**Plasmodium falciparum PF11_0207 Uncharacterized protein PF3D7_1120000 [Q8IIG7]**

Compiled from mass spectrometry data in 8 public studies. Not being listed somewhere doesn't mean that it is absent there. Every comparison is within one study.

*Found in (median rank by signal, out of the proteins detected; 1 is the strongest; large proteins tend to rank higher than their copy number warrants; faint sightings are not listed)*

- asexual blood stage (Plasmodium falciparum with Homo sapiens) | #300 of 5900 (1 study)
- cultured cells | #740 of 3800 (2 studies, 210 to 1300)
- stage V gametocytes | #630 of 2300 (1 study)
- gametocytes | #900 of 3300 (2 studies, 800 to 990)
- ookinetes | #620 of 1400 (1 study)

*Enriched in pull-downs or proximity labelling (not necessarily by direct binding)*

- PhIL1-BirA-GFP with biotin vs wild-type 3D7 with biotin [streptavidin pull-downs from Plasmodium falciparum PfPhIL1-BirA-GFP blood-stage parasites vs streptavidin pull-downs from Plasmodium falciparum 3D7 blood-stage parasites]: 2.6× (n=2)
- SPM3-BirA*-GFP pull-down vs parental control pull-down [streptavidin pull-downs from Plasmodium falciparum 3D7-iGP stage III gametocytes grown in human erythrocytes]: 2× (n=3)